Title: Sus scrofa Coiled-coil domain-containing protein 167 (CCDC167)

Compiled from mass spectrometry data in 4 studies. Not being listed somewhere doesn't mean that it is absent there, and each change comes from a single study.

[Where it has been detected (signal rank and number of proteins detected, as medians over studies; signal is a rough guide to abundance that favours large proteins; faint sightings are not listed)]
pancreas — rank 2100 of 6900 (1 study)
pancreatic ductal organoids — rank 4200 of 8300 (1 study)
pituitary gland — rank 3700 of 6400 (1 study)
anterior pituitary cells — rank 4100 of 6400 (1 study)